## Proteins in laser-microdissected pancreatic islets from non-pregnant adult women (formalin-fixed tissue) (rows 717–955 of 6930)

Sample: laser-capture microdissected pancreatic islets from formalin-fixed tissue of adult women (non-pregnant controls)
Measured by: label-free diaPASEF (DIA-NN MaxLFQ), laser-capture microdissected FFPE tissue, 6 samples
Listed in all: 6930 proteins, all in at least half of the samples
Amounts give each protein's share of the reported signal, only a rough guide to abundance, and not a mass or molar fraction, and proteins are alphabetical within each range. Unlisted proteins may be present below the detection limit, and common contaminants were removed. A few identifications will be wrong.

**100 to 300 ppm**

| gene | protein id | protein |
| --- | --- | --- |
| ACOT2 | P49753 | Acyl-coenzyme A thioesterase 2, mitochondrial |
| ACTN1 | P12814 | Alpha-actinin-1 |
| ACTR1A | P61163 | Alpha-centractin |
| ACTR2 | P61160 | Actin-related protein 2 |
| ACTR3 | P61158 | Actin-related protein 3 |
| ADH1B | P00325 | All-trans-retinol dehydrogenase [NAD(+)] ADH1B |
| ADH5 | P11766 | Alcohol dehydrogenase class-3 |
| AGRN | O00468 | Agrin |
| AHNAK | Q09666 | Neuroblast differentiation-associated protein AHNAK |
| AIP | O00170 | AH receptor-interacting protein |
| ALCAM | Q13740 | CD166 antigen |
| ALDH18A1 | P54886 | Delta-1-pyrroline-5-carboxylate synthase |
| ALDH5A1 | P51649 | Succinate-semialdehyde dehydrogenase, mitochondrial |
| ALDH6A1 | Q02252 | Methylmalonate-semialdehyde/malonate-semialdehyde dehydrogenase [acylating], mitochondrial |
| ALDH7A1 | P49419 | Alpha-aminoadipic semialdehyde dehydrogenase |
| ALG2 | Q9H553 | Alpha-1,3/1,6-mannosyltransferase ALG2 |
| ANP32A | P39687 | Acidic leucine-rich nuclear phosphoprotein 32 family member A |
| ANXA11 | P50995 | Annexin A11 |
| ANXA3 | P12429 | Annexin A3 |
| AOC3 | Q16853 | Amine oxidase [copper-containing] 3 |
| AP1G1 | O43747 | AP-1 complex subunit gamma-1 |
| AP1M2 | Q9Y6Q5 | AP-1 complex subunit mu-2 |
| AP2B1 | P63010 | AP-2 complex subunit beta |
| AP2M1 | Q96CW1 | AP-2 complex subunit mu |
| APEX1 | P27695 | DNA repair nuclease/redox regulator APEX1 |
| APMAP | Q9HDC9 | Adipocyte plasma membrane-associated protein |
| ARFIP1 | P53367 | Arfaptin-1 |
| ARL1 | P40616 | ADP-ribosylation factor-like protein 1 |
| ARL3 | P36405 | ADP-ribosylation factor-like protein 3 |
| ARL6IP5 | O75915 | PRA1 family protein 3 |
| ARL8B | Q9NVJ2 | ADP-ribosylation factor-like protein 8B |
| ARPC1A | Q92747 | Actin-related protein 2/3 complex subunit 1A |
| ASAH1 | Q13510 | Acid ceramidase |
| ATP8A1 | Q9Y2Q0 | Phospholipid-transporting ATPase IA |
| ATP9A | O75110 | Probable phospholipid-transporting ATPase IIA |
| BCAM | P50895 | Basal cell adhesion molecule |
| BCAP31 | P51572 | B-cell receptor-associated protein 31 |
| BCAT2 | O15382 | Branched-chain-amino-acid aminotransferase, mitochondrial |
| C11orf54 | Q9H0W9 | Ester hydrolase C11orf54 |
| CAMK2D | Q13557 | Calcium/calmodulin-dependent protein kinase type II subunit delta |
| CAP1 | Q01518 | Adenylyl cyclase-associated protein 1 |
| CD63 | P08962 | CD63 antigen |
| CDH1 | P12830 | Cadherin-1 |
| CDK9 | P50750 | Cyclin-dependent kinase 9 |
| CELA2A | P08217 | Chymotrypsin-like elastase family member 2A |
| CLTA | P09496 | Clathrin light chain A |
| COASY | Q13057 | Bifunctional coenzyme A synthase |
| COL14A1 | Q05707 | Collagen alpha-1(XIV) chain |
| COMTD1 | Q86VU5 | Catechol O-methyltransferase domain-containing protein 1 |
| COPE | O14579 | Coatomer subunit epsilon |
| CRIP2 | P52943 | Cysteine-rich protein 2 |
| CSE1L | P55060 | Exportin-2 |
| CSNK2A1 | P68400 | Casein kinase II subunit alpha |
| CTSZ | Q9UBR2 | Cathepsin Z |
| CYB5A | P00167 | Cytochrome b5 |
| CYB5R1 | Q9UHQ9 | NADH-cytochrome b5 reductase 1 |
| CYC1 | P08574 | Cytochrome c1, heme protein, mitochondrial |
| DCXR | Q7Z4W1 | L-xylulose reductase |
| DDB1 | Q16531 | DNA damage-binding protein 1 |
| DDRGK1 | Q96HY6 | DDRGK domain-containing protein 1 |
| DHX15 | O43143 | ATP-dependent RNA helicase DHX15 |
| DLAT | P10515 | Dihydrolipoyllysine-residue acetyltransferase component of pyruvate dehydrogenase complex, mitochondrial |
| DNAJC3 | Q13217 | DnaJ homolog subfamily C member 3 |
| DNM1L | O00429 | Dynamin-1-like protein |
| DPM1 | O60762 | Dolichol-phosphate mannosyltransferase subunit 1 |
| DSTN | P60981 | Destrin |
| DYNLL1 | P63167 | Dynein light chain 1, cytoplasmic |
| DYNLRB1 | Q9NP97 | Dynein light chain roadblock-type 1 |
| ECHS1 | P30084 | Enoyl-CoA hydratase, mitochondrial |
| EIF3B | P55884 | Eukaryotic translation initiation factor 3 subunit B |
| EIF3F | O00303 | Eukaryotic translation initiation factor 3 subunit F |
| EIF3L | Q9Y262 | Eukaryotic translation initiation factor 3 subunit L |
| EIF4A2 | Q14240 | Eukaryotic initiation factor 4A-II |
| EIF4A3 | P38919 | Eukaryotic initiation factor 4A-III |
| EIF4E | P06730 | Eukaryotic translation initiation factor 4E |
| EIF4G1 | Q04637 | Eukaryotic translation initiation factor 4 gamma 1 |
| EIF5A | P63241 | Eukaryotic translation initiation factor 5A-1 |
| EIF6 | P56537 | Eukaryotic translation initiation factor 6 |
| EPB41L3 | Q9Y2J2 | Band 4.1-like protein 3 |
| ETF1 | P62495 | Eukaryotic peptide chain release factor subunit 1 |
| ETFA | P13804 | Electron transfer flavoprotein subunit alpha, mitochondrial |
| F10 | P00742 | Coagulation factor X |
| FARSA | Q9Y285 | Phenylalanine--tRNA ligase alpha subunit |
| GFUS | Q13630 | GDP-L-fucose synthase |
| GLG1 | Q92896 | Golgi apparatus protein 1 |
| GNG2 | P59768 | Guanine nucleotide-binding protein G(I)/G(S)/G(O) subunit gamma-2 |
| GNL1 | P36915 | Guanine nucleotide-binding protein-like 1 |
| GPD2 | P43304 | Glycerol-3-phosphate dehydrogenase, mitochondrial |
| GSS | P48637 | Glutathione synthetase |
| GSTM3 | P21266 | Glutathione S-transferase Mu 3 |
| HDAC1 | Q13547 | Histone deacetylase 1 |
| HDLBP | Q00341 | Vigilin |
| HINT2 | Q9BX68 | Adenosine 5'-monophosphoramidase HINT2 |
| HLA-A | P04439 | HLA class I histocompatibility antigen, A alpha chain |
| HNRNPAB | Q99729 | Heterogeneous nuclear ribonucleoprotein A/B |
| HNRNPF | P52597 | Heterogeneous nuclear ribonucleoprotein F |
| HNRNPH2 | P55795 | Heterogeneous nuclear ribonucleoprotein H2 |
| HNRNPUL2 | Q1KMD3 | Heterogeneous nuclear ribonucleoprotein U-like protein 2 |
| HPRT1 | P00492 | Hypoxanthine-guanine phosphoribosyltransferase |
| HSD17B12 | Q53GQ0 | Very-long-chain 3-oxoacyl-CoA reductase |
| IDH2 | P48735 | Isocitrate dehydrogenase [NADP], mitochondrial |
| IL18R1 | Q13478 | Interleukin-18 receptor 1 |
| ILF2 | Q12905 | Interleukin enhancer-binding factor 2 |
| IMPA1 | P29218 | Inositol monophosphatase 1 |
| IMPDH2 | P12268 | Inosine-5'-monophosphate dehydrogenase 2 |
| IPO5 | O00410 | Importin-5 |
| ISYNA1 | Q9NPH2 | Inositol-3-phosphate synthase 1 |
| KCTD8 | Q6ZWB6 | BTB/POZ domain-containing protein KCTD8 |
| KHDRBS1 | Q07666 | KH domain-containing, RNA-binding, signal transduction-associated protein 1 |
| KIF5B | P33176 | Kinesin-1 heavy chain |
| LAMTOR1 | Q6IAA8 | Ragulator complex protein LAMTOR1 |
| LASP1 | Q14847 | LIM and SH3 domain protein 1 |
| LCP1 | P13796 | Plastin-2 |
| LHPP | Q9H008 | Phospholysine phosphohistidine inorganic pyrophosphate phosphatase |
| LMAN2 | Q12907 | Vesicular integral-membrane protein VIP36 |
| LSM6 | P62312 | U6 snRNA-associated Sm-like protein LSm6 |
| LSM8 | O95777 | U6 snRNA-associated Sm-like protein LSm8 |
| LTA4H | P09960 | Leukotriene A-4 hydrolase |
| MAP1B | P46821 | Microtubule-associated protein 1B |
| MAPK13 | O15264 | Mitogen-activated protein kinase 13 |
| MARS1 | P56192 | Methionine--tRNA ligase, cytoplasmic |
| MCCC2 | Q9HCC0 | Methylcrotonoyl-CoA carboxylase beta chain, mitochondrial |
| MECP2 | P51608 | Methyl-CpG-binding protein 2 |
| MRE11 | P49959 | Double-strand break repair protein MRE11 |
| MYADM | Q96S97 | Myeloid-associated differentiation marker |
| MYDGF | Q969H8 | Myeloid-derived growth factor |
| MYEF2 | Q9P2K5 | Myelin expression factor 2 |
| MYL9 | P24844 | Myosin regulatory light polypeptide 9 |
| MYO1C | O00159 | Unconventional myosin-Ic |
| MYO1D | O94832 | Unconventional myosin-Id |
| NAGK | Q9UJ70 | N-acetyl-D-glucosamine kinase |
| NAP1L4 | Q99733 | Nucleosome assembly protein 1-like 4 |
| NAPA | P54920 | Alpha-soluble NSF attachment protein |
| NCLN | Q969V3 | BOS complex subunit NCLN |
| NDUFA10 | O95299 | NADH dehydrogenase [ubiquinone] 1 alpha subcomplex subunit 10, mitochondrial |
| NDUFA4 | O00483 | Cytochrome c oxidase subunit NDUFA4 |
| NDUFA9 | Q16795 | NADH dehydrogenase [ubiquinone] 1 alpha subcomplex subunit 9, mitochondrial |
| NDUFB10 | O96000 | NADH dehydrogenase [ubiquinone] 1 beta subcomplex subunit 10 |
| NDUFS5 | O43920 | NADH dehydrogenase [ubiquinone] iron-sulfur protein 5 |
| NEDD8 | Q15843 | Ubiquitin-like protein NEDD8 |
| NHERF1 | O14745 | Na(+)/H(+) exchange regulatory cofactor NHE-RF1 |
| NID2 | Q14112 | Nidogen-2 |
| NIPSNAP1 | Q9BPW8 | Protein NipSnap homolog 1 |
| NIT1 | Q86X76 | Deaminated glutathione amidase |
| NME2 | P22392 | Nucleoside diphosphate kinase B |
| NOP56 | O00567 | Nucleolar protein 56 |
| NPEPPS | P55786 | Puromycin-sensitive aminopeptidase |
| NUCB1 | Q02818 | Nucleobindin-1 |
| NUDT21 | O43809 | Cleavage and polyadenylation specificity factor subunit 5 |
| OCIAD1 | Q9NX40 | OCIA domain-containing protein 1 |
| OLA1 | Q9NTK5 | Obg-like ATPase 1 |
| ORM1 | P02763 | Alpha-1-acid glycoprotein 1 |
| PABPC4 | Q13310 | Polyadenylate-binding protein 4 |
| PAPSS2 | O95340 | Bifunctional 3'-phosphoadenosine 5'-phosphosulfate synthase 2 |
| PCMT1 | P22061 | Protein-L-isoaspartate(D-aspartate) O-methyltransferase |
| PCYOX1 | Q9UHG3 | Prenylcysteine oxidase 1 |
| PDCD6IP | Q8WUM4 | Programmed cell death 6-interacting protein |
| PFKL | P17858 | ATP-dependent 6-phosphofructokinase, liver type |
| PFKM | P08237 | ATP-dependent 6-phosphofructokinase, muscle type |
| PLP2 | Q04941 | Proteolipid protein 2 |
| PLPBP | O94903 | Pyridoxal phosphate homeostasis protein |
| PNPO | Q9NVS9 | Pyridoxine-5'-phosphate oxidase |
| PPP1CA | P62136 | Serine/threonine-protein phosphatase PP1-alpha catalytic subunit |
| PPP1R1A | Q13522 | Protein phosphatase 1 regulatory subunit 1A |
| PPP1R7 | Q15435 | Protein phosphatase 1 regulatory subunit 7 |
| PRAF2 | O60831 | PRA1 family protein 2 |
| PREB | Q9HCU5 | Guanine nucleotide-exchange factor SEC12 |
| PSMA3 | P25788 | Proteasome subunit alpha type-3 |
| PSMA6 | P60900 | Proteasome subunit alpha type-6 |
| PSMB4 | P28070 | Proteasome subunit beta type-4 |
| PSMC2 | P35998 | 26S proteasome regulatory subunit 7 |
| PSMC3 | P17980 | 26S proteasome regulatory subunit 6A |
| PSMC5 | P62195 | 26S proteasome regulatory subunit 8 |
| PSMD14 | O00487 | 26S proteasome non-ATPase regulatory subunit 14 |
| PSMD5 | Q16401 | 26S proteasome non-ATPase regulatory subunit 5 |
| PSPC1 | Q8WXF1 | Paraspeckle component 1 |
| PTMS | P20962 | Parathymosin |
| QARS1 | P47897 | Glutamine--tRNA ligase |
| RAB18 | Q9NP72 | Ras-related protein Rab-18 |
| RABL6 | Q3YEC7 | Rab-like protein 6 |
| RALA | P11233 | Ras-related protein Ral-A |
| RALY | Q9UKM9 | RNA-binding protein Raly |
| REEP5 | Q00765 | Receptor expression-enhancing protein 5 |
| RNPEP | Q9H4A4 | Aminopeptidase B |
| RPL10 | P27635 | Large ribosomal subunit protein uL16 |
| RPL30 | P62888 | Large ribosomal subunit protein eL30 |
| RPL5 | P46777 | Large ribosomal subunit protein uL18 |
| RPS24 | P62847 | Small ribosomal subunit protein eS24 |
| RTRAF | Q9Y224 | RNA transcription, translation and transport factor protein |
| RUVBL1 | Q9Y265 | RuvB-like 1 |
| RUVBL2 | Q9Y230 | RuvB-like 2 |
| SAFB | Q15424 | Scaffold attachment factor B1 |
| SART3 | Q15020 | Spliceosome associated factor 3, U4/U6 recycling protein |
| SDHA | P31040 | Succinate dehydrogenase [ubiquinone] flavoprotein subunit, mitochondrial |
| SEC11C | Q9BY50 | Signal peptidase complex catalytic subunit SEC11C |
| SELENOF | O60613 | Selenoprotein F |
| SEPTIN2 | Q15019 | Septin-2 |
| SEPTIN7 | Q16181 | Septin-7 |
| SF3B2 | Q13435 | Splicing factor 3B subunit 2 |
| SF3B3 | Q15393 | Splicing factor 3B subunit 3 |
| SFXN1 | Q9H9B4 | Sideroflexin-1 |
| SH3BGRL | O75368 | Adapter SH3BGRL |
| SHMT2 | P34897 | Serine hydroxymethyltransferase, mitochondrial |
| SLC25A11 | Q02978 | Mitochondrial 2-oxoglutarate/malate carrier protein |
| SLC25A13 | Q9UJS0 | Electrogenic aspartate/glutamate antiporter SLC25A13, mitochondrial |
| SLC25A22 | Q9H936 | Mitochondrial glutamate carrier 1 |
| SMC3 | Q9UQE7 | Structural maintenance of chromosomes protein 3 |
| SOD3 | P08294 | Extracellular superoxide dismutase [Cu-Zn] |
| SORD | Q00796 | Sorbitol dehydrogenase |
| SPCS2 | Q15005 | Signal peptidase complex subunit 2 |
| SPCS3 | P61009 | Signal peptidase complex subunit 3 |
| SPTBN1 | Q01082 | Spectrin beta chain, non-erythrocytic 1 |
| SPTBN2 | O15020 | Spectrin beta chain, non-erythrocytic 2 |
| SRP68 | Q9UHB9 | Signal recognition particle subunit SRP68 |
| SRPRB | Q9Y5M8 | Signal recognition particle receptor subunit beta |
| SRSF9 | Q13242 | Serine/arginine-rich splicing factor 9 |
| STOML2 | Q9UJZ1 | Stomatin-like protein 2, mitochondrial |
| STT3B | Q8TCJ2 | Dolichyl-diphosphooligosaccharide--protein glycosyltransferase subunit STT3B |
| SUCLG1 | P53597 | Succinate--CoA ligase [ADP/GDP-forming] subunit alpha, mitochondrial |
| SUCLG2 | Q96I99 | Succinate--CoA ligase [GDP-forming] subunit beta, mitochondrial |
| SUPT6H | Q7KZ85 | Transcription elongation factor SPT6 |
| SYNCRIP | O60506 | Heterogeneous nuclear ribonucleoprotein Q |
| TBCA | O75347 | Tubulin-specific chaperone A |
| TFG | Q92734 | Protein TFG |
| TGM2 | P21980 | Protein-glutamine gamma-glutamyltransferase 2 |
| TIAL1 | Q01085 | Nucleolysin TIAR |
| TKFC | Q3LXA3 | Triokinase/FMN cyclase |
| TM9SF4 | Q92544 | Transmembrane 9 superfamily member 4 |
| TMED7 | Q9Y3B3 | Transmembrane emp24 domain-containing protein 7 |
| TPD52L2 | O43399 | Tumor protein D54 |
| TPM2 | P07951 | Tropomyosin beta chain |
| TRA2A | Q13595 | Transformer-2 protein homolog alpha |
| TRA2B | P62995 | Transformer-2 protein homolog beta |
| TRAPPC3 | O43617 | Trafficking protein particle complex subunit 3 |
| TUBB6 | Q9BUF5 | Tubulin beta-6 chain |
| UBE2M | P61081 | NEDD8-conjugating enzyme Ubc12 |
| UGP2 | Q16851 | UTP--glucose-1-phosphate uridylyltransferase |
| VAMP2 | P63027 | Vesicle-associated membrane protein 2 |
| VAPA | Q9P0L0 | Vesicle-associated membrane protein-associated protein A |